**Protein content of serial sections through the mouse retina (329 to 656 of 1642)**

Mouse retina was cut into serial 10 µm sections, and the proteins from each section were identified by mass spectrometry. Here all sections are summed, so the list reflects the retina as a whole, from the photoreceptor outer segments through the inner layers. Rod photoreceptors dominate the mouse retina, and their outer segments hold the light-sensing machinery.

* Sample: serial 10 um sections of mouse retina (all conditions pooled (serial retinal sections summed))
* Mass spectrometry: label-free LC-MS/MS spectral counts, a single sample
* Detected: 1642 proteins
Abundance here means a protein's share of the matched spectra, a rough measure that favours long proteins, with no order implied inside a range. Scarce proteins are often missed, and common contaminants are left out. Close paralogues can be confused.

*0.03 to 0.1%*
gene	protein_name
Aak1	AP2-associated protein kinase 1
Aarsd1	Alanyl-tRNA editing protein Aarsd1
Abcf1	ATP-binding cassette sub-family F member 1
Acaca	Acetyl-CoA carboxylase 1
Acad8	Isobutyryl-CoA dehydrogenase, mitochondrial
Acadm	Medium-chain specific acyl-CoA dehydrogenase, mitochondrial
Acadvl	Very long-chain specific acyl-CoA dehydrogenase, mitochondrial
Acin1	Apoptotic chromatin condensation inducer in the nucleus
Aco1	Cytoplasmic aconitate hydratase
Actr1a	Alpha-centractin
Actr3	Actin-related protein 3
Adsl	Adenylosuccinate lyase
Aipl1	Aryl-hydrocarbon-interacting protein-like 1
Alb	Albumin
Aldh1a1	Aldehyde dehydrogenase 1A1
Aldh7a1	Alpha-aminoadipic semialdehyde dehydrogenase
Aldh9a1	4-trimethylaminobutyraldehyde dehydrogenase
Anp32e	Acidic leucine-rich nuclear phosphoprotein 32 family member E
Anxa5	Annexin A5
Ap2a1	AP-2 complex subunit alpha-1
Ap2b1	AP-2 complex subunit beta
Ap3b2	AP-3 complex subunit beta-2
Api5	Apoptosis inhibitor 5
Arf5	ADP-ribosylation factor 5
Arfgap2	ADP-ribosylation factor GTPase-activating protein 2
Arfgef1	Brefeldin A-inhibited guanine nucleotide-exchange protein 1
As3mt	Arsenite methyltransferase
Asl	Argininosuccinate lyase
Asrgl1	Isoaspartyl peptidase/L-asparaginase
Atp1a2	Sodium/potassium-transporting ATPase subunit alpha-2
Atp1b1	Sodium/potassium-transporting ATPase subunit beta-1
Atp5po	ATP synthase peripheral stalk subunit OSCP, mitochondrial
Atp6v0a1	V-type proton ATPase 116 kDa subunit a 1
Auh	Methylglutaconyl-CoA hydratase, mitochondrial
Basp1	Brain acid soluble protein 1
Bbs4	BBSome complex member BBS4
Bcat1	Branched-chain-amino-acid aminotransferase, cytosolic
Bdh1	D-beta-hydroxybutyrate dehydrogenase, mitochondrial
Blmh	Bleomycin hydrolase
Bpnt1	3'(2'),5'-bisphosphate nucleotidase 1
Cabp4	Calcium-binding protein 4
Cacybp	Calcyclin-binding protein
Cadm1	Cell adhesion molecule 1
Cadm2	Cell adhesion molecule 2
Cap1	Adenylyl cyclase-associated protein 1
Casz1	Zinc finger protein castor homolog 1
Ccar1	Cell division cycle and apoptosis regulator protein 1
Ccar2	Cell cycle and apoptosis regulator protein 2
Cds2	Phosphatidate cytidylyltransferase 2
Cfl1	Cofilin-1
Chchd3	MICOS complex subunit Mic19
Chd4	Chromodomain-helicase-DNA-binding protein 4
Ckap5	Cytoskeleton-associated protein 5
Clasp2	CLIP-associating protein 2
Clic6	Chloride intracellular channel protein 6
Cnot1	CCR4-NOT transcription complex subunit 1
Cops2	COP9 signalosome complex subunit 2
Coro1c	Coronin-1C
Cotl1	Coactosin-like protein
Cox4i1	Cytochrome c oxidase subunit 4 isoform 1, mitochondrial
Cpt2	Carnitine O-palmitoyltransferase 2, mitochondrial
Crybb1	Beta-crystallin B1
Crym	Ketimine reductase mu-crystallin
Ctnna1	Catenin alpha-1
Ctsd	Cathepsin D
Cul3	Cullin-3
Dcps	m7GpppX diphosphatase
Dctn2	Dynactin subunit 2
Dctn4	Dynactin subunit 4
Ddah1	N(G),N(G)-dimethylarginine dimethylaminohydrolase 1
Ddah2	Putative hydrolase DDAH2
Ddost	Dolichyl-diphosphooligosaccharide--protein glycosyltransferase 48 kDa subunit
Ddx3x	ATP-dependent RNA helicase DDX3X
Ddx6	Probable ATP-dependent RNA helicase DDX6
Dek	Protein DEK
Dgke	Diacylglycerol kinase epsilon
Dhx15	ATP-dependent RNA helicase DHX15
Dip2b	Disco-interacting protein 2 homolog B
Dlg4	Disks large homolog 4
Dlst	Dihydrolipoyllysine-residue succinyltransferase component of 2-oxoglutarate dehydrogenase complex, mitochondrial
Dmxl2	DmX-like protein 2
Dnajc11	DnaJ homolog subfamily C member 11
Dnm1l	Dynamin-1-like protein
Dnm3	Dynamin-3
Dpp3	Dipeptidyl peptidase 3
Dstn	Destrin
Dync2h1	Cytoplasmic dynein 2 heavy chain 1
Eif2s2	Eukaryotic translation initiation factor 2 subunit 2
Eif3a	Eukaryotic translation initiation factor 3 subunit A
Eif3c	Eukaryotic translation initiation factor 3 subunit C
Eif3l	Eukaryotic translation initiation factor 3 subunit L
Eif4g2	Eukaryotic translation initiation factor 4 gamma 2
Eif4g3	Eukaryotic translation initiation factor 4 gamma 3
Elavl1	ELAV-like protein 1
Erlin2	Erlin-2
Esd	S-formylglutathione hydrolase
Etfa	Electron transfer flavoprotein subunit alpha, mitochondrial
Etfb	Electron transfer flavoprotein subunit beta
Farsa	Phenylalanine--tRNA ligase alpha subunit
Fasn	Fatty acid synthase
Fryl	FRY like transcription coactivator
Fscn1	Fascin
Fyco1	FYVE and coiled-coil domain-containing protein 1
G3bp2	Ras GTPase-activating protein-binding protein 2
Gbf1	Golgi-specific brefeldin A-resistance guanine nucleotide exchange factor 1
Glg1	Golgi apparatus protein 1
Glod4	Glyoxalase domain-containing protein 4
Gnas	Guanine nucleotide-binding protein G(s) subunit alpha isoforms XLas
Gnat2	Guanine nucleotide-binding protein G(t) subunit alpha-2
Gorasp2	Golgi reassembly-stacking protein 2
Gpm6b	Neuronal membrane glycoprotein M6-b
Gps1	COP9 signalosome complex subunit 1
Grhpr	Glyoxylate reductase/hydroxypyruvate reductase
Gspt1	Eukaryotic peptide chain release factor GTP-binding subunit ERF3A
Gstp1	Glutathione S-transferase P 1
Gtf2i	General transcription factor II-I
H1-0	Histone H1.0
H1-1	Histone H1.1
H1-3	Histone H1.3
Hacd3	Very-long-chain (3R)-3-hydroxyacyl-CoA dehydratase 3
Hadhb	Trifunctional enzyme subunit beta, mitochondrial
Hagh	Hydroxyacylglutathione hydrolase, mitochondrial
Hars1	Histidine--tRNA ligase, cytoplasmic
Hbbt1	Beta-globin
Hcn1	Potassium/sodium hyperpolarization-activated cyclic nucleotide-gated channel 1
Hdgf	Hepatoma-derived growth factor
Hibadh	3-hydroxyisobutyrate dehydrogenase, mitochondrial
Hibch	3-hydroxyisobutyryl-CoA hydrolase, mitochondrial
Hmgb3	High mobility group protein B3
Hmgn5	High mobility group nucleosome-binding domain-containing protein 5
Hnrnpab	Heterogeneous nuclear ribonucleoprotein A/B
Hnrnpf	Heterogeneous nuclear ribonucleoprotein F
Hnrnph1	Heterogeneous nuclear ribonucleoprotein H
Hnrnpul2	Heterogeneous nuclear ribonucleoprotein U-like protein 2
Hsdl1	Inactive hydroxysteroid dehydrogenase-like protein 1
Hyou1	Hypoxia up-regulated protein 1
Iars1	Isoleucine--tRNA ligase, cytoplasmic
Iars2	Isoleucine--tRNA ligase, mitochondrial
Ide	Insulin-degrading enzyme
Ilf2	Interleukin enhancer-binding factor 2
Impdh2	Inosine-5'-monophosphate dehydrogenase 2
Inpp1	Inositol polyphosphate 1-phosphatase
Ipo7	Importin-7
Itgav	Integrin alpha-V
Kcnv2	Potassium voltage-gated channel subfamily V member 2
Khsrp	Far upstream element-binding protein 2
Kif1b	Kinesin-like protein KIF1B
Kif5b	Kinesin-1 heavy chain
Kpna2	Importin subunit alpha-1
Kpna3	Importin subunit alpha-4
Kpnb1	Importin subunit beta-1
Kras	GTPase KRas
Lancl2	LanC-like protein 2
Lars1	Leucine--tRNA ligase, cytoplasmic
Lbhd1	LBH domain containing 1
Lmnb2	Lamin-B2
Lonp1	Lon protease homolog, mitochondrial
Lpcat2	Lysophosphatidylcholine acyltransferase 2
Lrpprc	Leucine-rich PPR motif-containing protein, mitochondrial
Lrrc47	Leucine-rich repeat-containing protein 47
Luc7l2	Putative RNA-binding protein Luc7-like 2
Lyar	Cell growth-regulating nucleolar protein
Madd	MAP kinase-activating death domain protein
Map7	Ensconsin
Mapk1	Mitogen-activated protein kinase 1
Mapre3	Microtubule-associated protein RP/EB family member 3
Marcks	Myristoylated alanine-rich C-kinase substrate
Mdm1	Nuclear protein MDM1
Me2	NAD-dependent malic enzyme, mitochondrial
Mgarp	Protein MGARP
Mpdu1	Mannose-P-dolichol utilization defect 1 protein
Msi1	RNA-binding protein Musashi homolog 1
Msn	Moesin
Mta2	Metastasis-associated protein MTA2
Mtarc2	Mitochondrial amidoxime reducing component 2
Myh14	Myosin-14
Naa15	N-alpha-acetyltransferase 15, NatA auxiliary subunit
Nap1l4	Nucleosome assembly protein 1-like 4
Napg	Gamma-soluble NSF attachment protein
Nars1	Asparagine--tRNA ligase, cytoplasmic
Ndrg2	Protein NDRG2
Ndrg3	Protein NDRG3
Ndufa9	NADH dehydrogenase [ubiquinone] 1 alpha subcomplex subunit 9, mitochondrial
Ndufs2	NADH dehydrogenase [ubiquinone] iron-sulfur protein 2, mitochondrial
Ndufs3	NADH dehydrogenase [ubiquinone] iron-sulfur protein 3, mitochondrial
Nedd4	E3 ubiquitin-protein ligase NEDD4
Nherf1	Na(+)/H(+) exchange regulatory cofactor NHE-RF1
Nhlrc2	NHL repeat-containing protein 2
Nme1	Nucleoside diphosphate kinase A
Nono	Non-POU domain-containing octamer-binding protein
Nop56	Nucleolar protein 56
Npl	N-acetylneuraminate lyase
Nsfl1c	NSFL1 cofactor p47
Oat	Ornithine aminotransferase, mitochondrial
Otub1	Ubiquitin thioesterase OTUB1
Pacsin1	Protein kinase C and casein kinase substrate in neurons protein 1
Pak2	Serine/threonine-protein kinase PAK 2
Pals2	Protein PALS2
Pank4	4'-phosphopantetheine phosphatase
Pcbp2	Poly(rC)-binding protein 2
Pcm1	Pericentriolar material 1 protein
Pcmtd2	Protein-L-isoaspartate O-methyltransferase domain-containing protein 2
Pdcd6ip	Programmed cell death 6-interacting protein
Pdhx	Pyruvate dehydrogenase protein X component, mitochondrial
Pebp1	Phosphatidylethanolamine-binding protein 1
Pex5l	PEX5-related protein
Pgrmc1	Membrane-associated progesterone receptor component 1
Phb1	Prohibitin 1
Phb2	Prohibitin-2
Pitpnb	Phosphatidylinositol transfer protein beta isoform
Plekha7	Pleckstrin homology domain-containing family A member 7
Pmm1	Phosphomannomutase 1
Pon1	Serum paraoxonase/arylesterase 1
Ppib	Peptidyl-prolyl cis-trans isomerase B
Ppid	Peptidyl-prolyl cis-trans isomerase D
Ppp1r7	Protein phosphatase 1 regulatory subunit 7
Ppp2r5d	Serine/threonine-protein phosphatase 2A 56 kDa regulatory subunit
Ppp2r5e	Serine/threonine-protein phosphatase 2A 56 kDa regulatory subunit epsilon isoform
Ppp3ca	Protein phosphatase 3 catalytic subunit alpha
Ppp5c	Serine/threonine-protein phosphatase 5
Prdx3	Thioredoxin-dependent peroxide reductase, mitochondrial
Prdx5	Peroxiredoxin-5, mitochondrial
Prdx6	Peroxiredoxin-6
Prep	Prolyl endopeptidase
Prkaca	cAMP-dependent protein kinase catalytic subunit alpha
Prkar2a	cAMP-dependent protein kinase type II-alpha regulatory subunit
Prkcsh	Glucosidase 2 subunit beta
Prmt5	Protein arginine N-methyltransferase 5
Prpf6	Pre-mRNA-processing factor 6
Prpsap2	Phosphoribosyl pyrophosphate synthase-associated protein 2
Prrc2c	Protein PRRC2C
Prxl2a	Peroxiredoxin-like 2A
Psma1	Proteasome subunit alpha type-1
Psmb1	Proteasome subunit beta type-1
Psmb5	Proteasome subunit beta type-5
Psmb6	Proteasome subunit beta type-6
Psmc1	26S proteasome regulatory subunit 4
Psmc3	26S proteasome regulatory subunit 6A
Psmc6	26S proteasome regulatory subunit 10B
Psmd1	26S proteasome non-ATPase regulatory subunit 1
Psmd11	26S proteasome non-ATPase regulatory subunit 11
Psmd12	26S proteasome non-ATPase regulatory subunit 12
Psmd13	26S proteasome non-ATPase regulatory subunit 13
Psmd3	26S proteasome non-ATPase regulatory subunit 3
Pura	Transcriptional activator protein Pur-alpha
Pygb	Glycogen phosphorylase, brain form
Qars1	Glutamine--tRNA ligase
Qdpr	Dihydropteridine reductase
Rab10	Ras-related protein Rab-10
Rab28	Ras-related protein Rab-28
Rab2a	Ras-related protein Rab-2A
Rab5c	Ras-related protein Rab-5C
Rab6a	Ras-related protein Rab-6A
Rab7a	Ras-related protein Rab-7a
Rala	Ras-related protein Ral-A
Raly	RNA-binding protein Raly
Ranbp2	E3 SUMO-protein ligase RanBP2
Rap1gds1	Rap1 GTPase-GDP dissociation stimulator 1
Rars1	Arginine--tRNA ligase, cytoplasmic
Rbm14	RNA-binding protein 14
Reep6	Receptor expression-enhancing protein 6
Rhot2	Mitochondrial Rho GTPase 2
Rmdn3	Regulator of microtubule dynamics protein 3
Rnh1	Ribonuclease inhibitor
Rpl13	Large ribosomal subunit protein eL13
Rpl13a	Large ribosomal subunit protein uL13
Rpl14	Large ribosomal subunit protein eL14
Rpl18	Large ribosomal subunit protein eL18
Rpl27a	Large ribosomal subunit protein uL15
Rpl3	Large ribosomal subunit protein uL3
Rpl5	Large ribosomal subunit protein uL18
Rpl6	Large ribosomal subunit protein eL6
Rtn1	Reticulon-1
Rufy3	Protein RUFY3
Ruvbl1	RuvB-like 1
Sae1	SUMO-activating enzyme subunit 1
Samm50	Sorting and assembly machinery component 50 homolog
Sars1	Serine--tRNA ligase, cytoplasmic
Sec24c	SEC24 homolog C, COPII coat complex component
Serbp1	SERPINE1 mRNA-binding protein 1
Sf3a1	Splicing factor 3A subunit 1
Sf3b1	Splicing factor 3B subunit 1
Sf3b2	Splicing factor 3B subunit 2
Sf3b3	Splicing factor 3B subunit 3
Sfxn3	Sideroflexin-3
Sgta	Small glutamine-rich tetratricopeptide repeat-containing protein alpha
Sirt2	NAD-dependent protein deacetylase sirtuin-2
Slc12a5	Solute carrier family 12 member 5
Slc1a2	Excitatory amino acid transporter 2
Slc1a3	Excitatory amino acid transporter 1
Slc6a11	Sodium- and chloride-dependent GABA transporter 3
Smarca5	SWI/SNF-related matrix-associated actin-dependent regulator of chromatin subfamily A member 5
Snd1	Staphylococcal nuclease domain-containing protein 1
Sod2	Superoxide dismutase [Mn], mitochondrial
Sorbs2	Sorbin and SH3 domain-containing protein 2
Spr	Sepiapterin reductase
Srprb	Signal recognition particle receptor subunit beta
Srrt	Serrate RNA effector molecule homolog
Srsf4	Serine/arginine-rich splicing factor 4
Ssb	Lupus La protein homolog
St13	Hsc70-interacting protein
Suclg1	Succinate--CoA ligase [ADP/GDP-forming] subunit alpha, mitochondrial
Sv2b	Synaptic vesicle glycoprotein 2B
Syp	Synaptophysin
Tardbp	TAR DNA-binding protein 43
Tdrd7	Tudor domain-containing protein 7
Thrap3	Thyroid hormone receptor-associated protein 3
Timm44	Mitochondrial import inner membrane translocase subunit TIM44
Tjp1	Tight junction protein 1
Tjp2	Tight junction protein 2
Tmem63b	Mechanosensitive cation channel TMEM63B
Tmpo	Lamina-associated polypeptide 2, isoforms beta/delta/epsilon/gamma
Tmx1	Thioredoxin-related transmembrane protein 1
Tomm70	Mitochondrial import receptor subunit TOM70
Top1	DNA topoisomerase 1
Tpr	Nucleoprotein TPR
Ttc8	Tetratricopeptide repeat protein 8
U2af2	Splicing factor U2AF 65 kDa subunit
Uba2	SUMO-activating enzyme subunit 2
Uggt1	UDP-glucose:glycoprotein glucosyltransferase 1
Uqcrfs1	Cytochrome b-c1 complex subunit Rieske, mitochondrial
Usp14	Ubiquitin carboxyl-terminal hydrolase 14
Usp5	Ubiquitin carboxyl-terminal hydrolase 5
Vps35	Vacuolar protein sorting-associated protein 35
Wars1	Tryptophan--tRNA ligase, cytoplasmic
Xpnpep1	Xaa-Pro aminopeptidase 1
Xpo1	Exportin-1
Zfr	Zinc finger RNA-binding protein